ANKRD45 (Ankyrin repeat domain-containing protein 45) in Homo sapiens

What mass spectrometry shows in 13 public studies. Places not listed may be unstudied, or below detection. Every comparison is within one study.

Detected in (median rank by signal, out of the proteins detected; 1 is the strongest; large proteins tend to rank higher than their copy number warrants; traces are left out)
• sperm | #1800 of 4000 (5 studies, 1500 to 2700)
• cerebral organoids | #3000 of 7200 (2 studies, 730 to 5200)
• nasal epithelium ALI culture | #2400 of 4300 (1 study)
• nasal epithelium ALI culture (Homo sapiens with Severe acute respiratory syndrome coronavirus 2) | #2500 of 4300 (1 study)
• blastocyst | #3300 of 5800 (1 study)
• SH-SY5Y cells | #6300 of 9400 (1 study)

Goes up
• day 3 vs day 0 of neuronal induction, 2D culture — human ReNcell neural stem cells differentiated into neurons — 2.1× (n=2)
• day 8 vs day 0 of neuronal induction, 2D culture — human ReNcell neural stem cells differentiated into neurons — 2.6× (n=2)
• day 18 vs day 0 of neuronal induction, 2D culture — human ReNcell neural stem cells differentiated into neurons — 2× (n=2)
• day 3 vs day 0 of neuronal induction, 3D culture — human ReNcell neural stem cells differentiated into neurons — 1.7× (n=2); this study has 2 more such comparisons

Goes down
• diclofenac vs DMSO vehicle — human HepG2 hepatoma cells — 4.2× (n=3)

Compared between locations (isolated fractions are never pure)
• FOXJ1-positive vs FOXJ1-negative epithelium — laser-microdissected epithelial cells from human fallopian tube lesions and high-grade serous carcinoma — 2.9× higher (n=25)